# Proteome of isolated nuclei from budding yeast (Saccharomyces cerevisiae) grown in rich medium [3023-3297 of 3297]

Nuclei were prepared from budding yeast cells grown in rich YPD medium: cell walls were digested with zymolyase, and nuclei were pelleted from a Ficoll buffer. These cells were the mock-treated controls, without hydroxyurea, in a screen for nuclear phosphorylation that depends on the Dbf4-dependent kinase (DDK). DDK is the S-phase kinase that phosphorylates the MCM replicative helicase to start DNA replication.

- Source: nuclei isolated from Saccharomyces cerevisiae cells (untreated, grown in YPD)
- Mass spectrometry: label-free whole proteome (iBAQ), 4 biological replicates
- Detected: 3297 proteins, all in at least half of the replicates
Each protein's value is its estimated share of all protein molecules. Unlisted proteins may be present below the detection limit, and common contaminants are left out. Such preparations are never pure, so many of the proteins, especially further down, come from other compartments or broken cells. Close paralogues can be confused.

Rank,Gene name,Protein id,Amount (ppm),Found in,Known location
3023,SWH1,P35845,2.1,4/4,Golgi and nucleus
3024,PET112,P33893,2.1,4/4,mitochondrion
3025,IFM1,P25038,2.1,4/4,mitochondrion
3026,APL2,P36000,2.1,4/4,cell membrane and membrane
3027,BRR2,P32639,2.1,4/4,nucleus
3028,TRE1,Q08919,2.1,4/4,cell membrane
3029,YBR197C,P38306,2.1,3/4,
3030,APL6,P46682,2.1,4/4,Golgi and cytoplasmic vesicle
3031,NCR1,Q12200,2.1,4/4,vacuole
3032,TRM5,P38793,2.1,4/4,mitochondrion and nucleus
3033,NMD5,P46970,2.1,4/4,nucleus and cytoplasm
3034,GPI12,P23797,2.1,3/4,endoplasmic reticulum
3035,DCR2,Q05924,2.1,4/4,cytoplasm
3036,SBE22,P38814,2.1,4/4,cytoplasm and Golgi
3037,AVT4,P50944,2.1,3/4,vacuole
3038,TMA64,Q04600,2,4/4,
3039,MSE1,P48525,2,4/4,mitochondrion
3040,KSP1,P38691,2,4/4,nucleus
3041,DPH1,P40487,2,4/4,cytoplasm
3042,MYO4,P32492,2,4/4,bud
3043,ALT2,P52892,2,4/4,cytoplasm and nucleus
3044,PUF2,Q12221,2,4/4,cytoplasm
3045,COQ4,O13525,2,4/4,mitochondrion
3046,YNR048W,P53740,2,4/4,Golgi
3047,BUD13,P46947,2,4/4,cytoplasm and nucleus
3048,RTP1,Q12751,1.9,4/4,cytoplasm
3049,SEC6,P32844,1.9,4/4,cytoplasm
3050,ALG8,P40351,1.9,4/4,endoplasmic reticulum
3051,SWR1,Q05471,1.9,4/4,nucleus
3052,DSC3,Q12015,1.9,4/4,endoplasmic reticulum
3053,YCL049C,P25577,1.9,4/4,
3054,ATG40,Q99325,1.9,2/4,endoplasmic reticulum and preautophagosomal structure membrane
3055,NUF2,P33895,1.9,4/4,nucleus and chromosome
3056,ECM32,P32644,1.9,4/4,cytoplasm
3057,CIN8,P27895,1.9,4/4,cytoplasm and cytoskeleton
3058,YKL023W,P36103,1.9,4/4,cytoplasm
3059,REG1,Q00816,1.9,4/4,nucleus
3060,LYP1/ALP1,P32487,1.9,2/4,membrane
3061,MET18,P40469,1.9,4/4,nucleus
3062,CHK1,P38147,1.9,4/4,nucleus
3063,SPC72,P39723,1.8,4/4,cytoplasm and cytoskeleton
3064,BPT1,P14772,1.8,4/4,vacuole
3065,SEC3,P33332,1.8,4/4,
3066,PEP8,P40335,1.8,3/4,
3067,DSF2,P38213,1.8,4/4,
3068,GSH2,Q08220,1.8,3/4,
3069,IRA1,P18963,1.8,4/4,cytoplasm
3070,YCK3,P39962,1.8,4/4,cell membrane and nucleus
3071,RGT1,P32862,1.8,4/4,nucleus and cytoplasm
3072,UBP2,Q01476,1.8,4/4,
3073,HIR1,P32479,1.8,4/4,nucleus and chromosome
3074,MEC1,P38111,1.8,4/4,nucleus
3075,SPT14,P32363,1.8,4/4,endoplasmic reticulum
3076,PMT7,Q06644,1.8,4/4,endoplasmic reticulum
3077,LAP2,Q10740,1.8,4/4,cytoplasm and nucleus
3078,PRM8/PRM9,P53174,1.8,2/4,membrane and endoplasmic reticulum
3079,ALY1,P36117,1.7,4/4,cytoplasm
3080,PTK2,P47116,1.7,4/4,nucleus and cytoplasm
3081,GEP3,Q08622,1.7,4/4,mitochondrion
3082,VHT1,P53241,1.7,4/4,cell membrane
3083,STE14,P32584,1.7,4/4,endoplasmic reticulum
3084,GCN2,P15442,1.7,4/4,cytoplasm
3085,PTC4,P38089,1.7,4/4,
3086,FAF1,P40546,1.7,4/4,nucleus and nucleolus
3087,GDE1,Q02979,1.7,4/4,cytoplasm
3088,BCD1,P38772,1.7,4/4,nucleus
3089,AIM21,P40563,1.7,4/4,cytoplasm and cytoskeleton
3090,HDA3,Q06623,1.7,4/4,nucleus
3091,RQC1,Q05468,1.7,4/4,cytoplasm
3092,BMT6,Q12291,1.7,4/4,cytoplasm and nucleus
3093,MUD1,P32605,1.6,2/4,nucleus
3094,ACE2,P21192,1.6,4/4,nucleus
3095,RGD3,P38870,1.6,4/4,cytoplasmic vesicle membrane and cell membrane
3096,FAA3,P39002,1.6,4/4,cell membrane
3097,HSP12,P22943,1.6,3/4,
3098,TOM1,Q03280,1.6,4/4,nucleus and nucleolus
3099,TY1B-H,O13535,1.6,4/4,cytoplasm and nucleus
3100,SOK1,P40317,1.6,4/4,nucleus
3101,UBP14,P38237,1.6,4/4,cytoplasm and nucleus
3102,SET3,P36124,1.5,4/4,
3103,OXP1,P28273,1.5,4/4,cytoplasm
3104,MON2,P48563,1.5,4/4,Golgi
3105,EGH1,P40566,1.5,3/4,cytoplasm and cytosol
3106,PYC1,P11154,1.5,4/4,cytoplasm
3107,AVO1,Q08236,1.5,4/4,cell membrane and vacuole
3108,YIF1,P53845,1.5,2/4,endoplasmic reticulum and Golgi
3109,GIP4,P39732,1.5,4/4,cytoplasm
3110,MAD1,P40957,1.5,4/4,nucleus
3111,YER137C,P40083,1.5,2/4,
3112,FDO1,P40214,1.5,4/4,
3113,RSE1,Q04693,1.5,4/4,nucleus
3114,SSL2,Q00578,1.5,4/4,nucleus
3115,YKL075C,P36083,1.5,4/4,
3116,IGO2,Q9P305,1.5,3/4,cytoplasm and nucleus
3117,SGF73,P53165,1.4,4/4,nucleus and cytoplasm
3118,APL1,P27351,1.4,4/4,cell membrane and membrane
3119,UBP15,P50101,1.4,4/4,cytoplasm and cytosol
3120,HIR3,P47171,1.4,4/4,nucleus and chromosome
3121,MLH1,P38920,1.4,4/4,nucleus
3122,HSL1,P34244,1.4,4/4,bud neck
3123,FIN1,Q03898,1.4,4/4,nucleus and cytoplasm
3124,MDM32,Q12171,1.4,4/4,mitochondrion
3125,YTA6,P40328,1.4,4/4,
3126,PNS1,Q12412,1.4,3/4,cell membrane
3127,BNI1,P41832,1.3,4/4,cell membrane and cell projection
3128,BUD3,P25558,1.3,4/4,
3129,CHS5,Q12114,1.3,3/4,Golgi
3130,YVC1,Q12324,1.3,4/4,vacuole
3131,ACM1,Q08981,1.3,4/4,
3132,BST1,P43571,1.3,4/4,endoplasmic reticulum
3133,PEX5,P35056,1.3,4/4,cytoplasm and cytosol
3134,TRM8,Q12009,1.3,3/4,nucleus
3135,HRD1,Q08109,1.3,4/4,endoplasmic reticulum
3136,ROM2,P51862,1.3,3/4,
3137,TOS4,Q06266,1.3,4/4,nucleus
3138,FAR10,Q06001,1.3,4/4,membrane
3139,YPK9,Q12697,1.3,4/4,vacuole
3140,MGS1,P40151,1.3,4/4,nucleus
3141,TSL1,P38427,1.3,3/4,cytoplasm
3142,ELG1,Q12050,1.3,3/4,nucleus and chromosome
3143,SEC10,Q06245,1.3,4/4,
3144,PIB2,P53191,1.3,4/4,vacuole
3145,TRF5,P48561,1.3,3/4,nucleus and nucleolus
3146,THI20,Q08224,1.3,4/4,
3147,APM4,Q99186,1.2,4/4,membrane and clathrin-coated pit
3148,HAL5,P38970,1.2,4/4,
3149,MNL2,Q12205,1.2,3/4,endoplasmic reticulum
3150,GEA2,P39993,1.2,4/4,cytoplasm and cytosol
3151,MAG1,P22134,1.2,4/4,nucleus
3152,YML082W,Q04533,1.2,4/4,
3153,KCC4,P25389,1.2,3/4,bud neck
3154,NEO1,P40527,1.2,4/4,endosome membrane and Golgi
3155,KIN1,P13185,1.2,4/4,cytoplasm and cell membrane
3156,UBP13,P38187,1.2,4/4,
3157,ROD1,Q02805,1.2,4/4,membrane
3158,THG1,P53215,1.2,3/4,
3159,UTP25,P40498,1.2,4/4,nucleus and nucleolus
3160,PRP22,P24384,1.1,3/4,nucleus
3161,CEF1,Q03654,1.1,4/4,cytoplasm and nucleus
3162,RAD2,P07276,1.1,4/4,nucleus
3163,SCY1,P53009,1.1,4/4,
3164,MHP1,P43638,1.1,4/4,cytoplasm and cytoskeleton
3165,GIP3,Q03016,1.1,4/4,cytoplasm and endoplasmic reticulum
3166,OSH3,P38713,1,4/4,cytoplasm and endoplasmic reticulum
3167,ZIP1,P31111,1,4/4,nucleus and chromosome
3168,KIN4,Q01919,1,4/4,
3169,YRB30,P53107,1,4/4,cytoplasm and nucleus
3170,RRG1,Q12167,1,2/4,mitochondrion
3171,CMK1,P27466,1,4/4,
3172,HAA1,Q12753,1,4/4,nucleus
3173,ZTA1,P38230,1,2/4,
3174,ECM21,P38167,1,2/4,cytoplasm
3175,HTD2,P38790,1,2/4,mitochondrion
3176,ISN1,Q99312,1,4/4,
3177,ULS1,Q08562,0.99,4/4,nucleus
3178,CFD1,P40558,0.98,2/4,cytoplasm
3179,ALK2,P32789,0.97,4/4,
3180,NVJ1,P38881,0.97,4/4,nucleus
3181,NUP120,P35729,0.96,4/4,nucleus and nuclear pore complex
3182,SEA4,P38164,0.96,4/4,cytoplasm and vacuole
3183,COG8,Q04632,0.95,4/4,Golgi
3184,NUD1,P32336,0.94,4/4,cytoplasm and cytoskeleton
3185,YML096W,Q04489,0.94,4/4,cytoplasm
3186,NHA1,Q99271,0.93,4/4,cell membrane
3187,SOV1,Q04748,0.92,4/4,mitochondrion
3188,VIP1,Q06685,0.92,4/4,cytoplasm and cytoskeleton
3189,UTR1,P21373,0.9,4/4,
3190,SRO7,Q12038,0.87,4/4,cytoplasm and cell membrane
3191,UBX3,Q12229,0.87,4/4,cytoplasm
3192,BUL2,Q03758,0.85,4/4,cytoplasm
3193,WTM2,Q12206,0.84,4/4,
3194,NUR1,Q12066,0.83,2/4,nucleus
3195,APJ1,P53940,0.82,2/4,cytoplasm and nucleus
3196,SKG3,Q06315,0.81,4/4,cytoplasm and bud neck
3197,VPS13,Q07878,0.8,4/4,endosome membrane and mitochondrion
3198,SMC6,Q12749,0.8,3/4,nucleus and chromosome
3199,UBR1,P19812,0.8,4/4,
3200,TPK2,P06245,0.79,3/4,
3201,YFR016C,P43597,0.79,4/4,
3202,AEP2,P22136,0.79,4/4,mitochondrion
3203,KEX2,P13134,0.77,2/4,Golgi
3204,TRL1,P09880,0.76,4/4,
3205,ECM29,P38737,0.76,4/4,cytoplasm and nucleus
3206,YML131W,Q03102,0.76,3/4,membrane
3207,SIP5,P40210,0.75,4/4,cytoplasm
3208,MPH1,P40562,0.74,3/4,nucleus
3209,PKP2,P53170,0.72,4/4,mitochondrion
3210,MSN4,P33749,0.71,2/4,cytoplasm and nucleus
3211,GTR1,Q00582,0.7,2/4,vacuole
3212,HMI1,Q12039,0.69,4/4,mitochondrion
3213,PYK2,P52489,0.68,3/4,
3214,PRM5,P40476,0.68,4/4,membrane
3215,ASK10,P48361,0.67,3/4,cytoplasm
3216,AAR2,P32357,0.66,4/4,cytoplasm and nucleus
3217,GPH1,P06738,0.66,4/4,cytoplasm and cytosol
3218,SET1,P38827,0.65,4/4,nucleus and chromosome
3219,KAP122,P32767,0.64,2/4,nucleus
3220,POL2,P21951,0.63,4/4,nucleus
3221,YOR238W,Q08634,0.63,2/4,cytoplasm
3222,PRP45,P28004,0.62,4/4,nucleus
3223,SNU114,P36048,0.61,4/4,nucleus
3224,ARG81,P05085,0.61,4/4,cytoplasm and nucleus
3225,EBS1,Q03466,0.59,3/4,nucleus and chromosome
3226,RAD52,P06778,0.59,2/4,nucleus
3227,CSF1,Q12150,0.59,4/4,cell membrane and endoplasmic reticulum
3228,SWC5,P38326,0.58,2/4,nucleus
3229,AST2,P39945,0.58,2/4,
3230,GID8,P40208,0.57,4/4,nucleus and cytoplasm
3231,YOR022C,Q12204,0.56,4/4,mitochondrion
3232,HOS4,P40480,0.56,3/4,
3233,IRC20,Q06554,0.55,4/4,nucleus
3234,YLR419W,Q06698,0.55,4/4,cytoplasm
3235,FZF1,P32805,0.54,3/4,nucleus
3236,YAP3,P38749,0.54,4/4,cytoplasm and nucleus
3237,RPH1,P39956,0.54,4/4,nucleus
3238,PXL1,P36166,0.53,3/4,
3239,CAB3,P36076,0.53,4/4,cytoplasm
3240,MKK1,P32490,0.52,3/4,
3241,SIP1,P32578,0.51,2/4,cytoplasm and vacuole
3242,AIM14,P53109,0.51,3/4,membrane
3243,PTK1,P36002,0.5,3/4,
3244,NDC80,P40460,0.5,2/4,nucleus and chromosome
3245,PPZ2,P33329,0.5,3/4,
3246,TY2B-DR2/TY2B-OR2,Q03494,0.5,3/4,cytoplasm and nucleus
3247,YGL185C,P53100,0.49,2/4,
3248,YEL077C/YRF1-3/YRF1-4/…,Q3E7X8,0.48,4/4,
3249,KCS1,Q12494,0.48,4/4,cytoplasm
3250,ARE1,P25628,0.48,3/4,endoplasmic reticulum
3251,PRK1,P40494,0.47,4/4,cytoplasm and cytoskeleton
3252,FLC1,Q08967,0.47,4/4,endoplasmic reticulum
3253,KIP1,P28742,0.44,4/4,cytoplasm and cytoskeleton
3254,RNH70,P53331,0.44,2/4,nucleus
3255,RAD54,P32863,0.43,4/4,nucleus
3256,MNR2,P35724,0.42,2/4,membrane
3257,ISM1,P48526,0.41,4/4,mitochondrion
3258,FRE4,P53746,0.41,2/4,cell membrane
3259,RTK1,Q12100,0.41,4/4,
3260,UBR2,Q07963,0.39,3/4,cytoplasm
3261,RKM5,Q12367,0.39,2/4,
3262,HFA1,P32874,0.38,4/4,mitochondrion
3263,MYO3,P36006,0.37,2/4,cytoplasm and cytoskeleton
3264,SIS2,P36024,0.36,2/4,nucleus and cytoplasm
3265,MSB1,P21339,0.35,3/4,
3266,TY1B-NL2,Q99337,0.35,4/4,cytoplasm and nucleus
3267,TRM12,Q04235,0.34,2/4,cytoplasm
3268,ALD2,P47771,0.33,2/4,cytoplasm
3269,LAM1,P38851,0.32,4/4,mitochondrion and endoplasmic reticulum
3270,SWI4,P25302,0.32,3/4,
3271,DYN1,P36022,0.31,4/4,cytoplasm and cytoskeleton
3272,SAP155,P43612,0.31,4/4,cytoplasm
3273,VHS2,P40463,0.29,3/4,cytoplasm
3274,KAP114,P53067,0.29,4/4,cytoplasm and nucleus
3275,GSC2,P40989,0.28,3/4,membrane
3276,SLN1,P39928,0.27,3/4,cell membrane
3277,BUL1,P48524,0.26,3/4,cytoplasm
3278,HER1,Q12276,0.26,3/4,cytoplasm
3279,TOR2,P32600,0.23,4/4,cell membrane and vacuole
3280,RGA1,P39083,0.23,2/4,
3281,SFI1,Q12369,0.22,2/4,cytoplasm and cytoskeleton
3282,DSS1,P39112,0.22,4/4,mitochondrion
3283,CTK3,P46963,0.22,2/4,nucleus and nucleolus
3284,ESC1,Q03661,0.21,4/4,nucleus
3285,SPO14,P36126,0.21,2/4,
3286,FYV8,P46949,0.21,2/4,
3287,BNA2,P47125,0.2,2/4,
3288,TRS130,Q03660,0.2,2/4,Golgi
3289,AIM3,P38266,0.2,3/4,membrane raft
3290,STE6,P12866,0.19,2/4,membrane
3291,FMP27,Q06179,0.15,4/4,cell membrane and endoplasmic reticulum
3292,SRB4,P32569,0.14,2/4,nucleus
3293,GCY1,P14065,0.14,2/4,cytoplasm
3294,LAM4,P38800,0.12,2/4,endoplasmic reticulum
3295,APL5,Q08951,0.096,3/4,Golgi and cytoplasmic vesicle
3296,RAD3,P06839,0.088,2/4,nucleus
3297,NRM1,P53718,0.078,2/4,cytoplasm and nucleus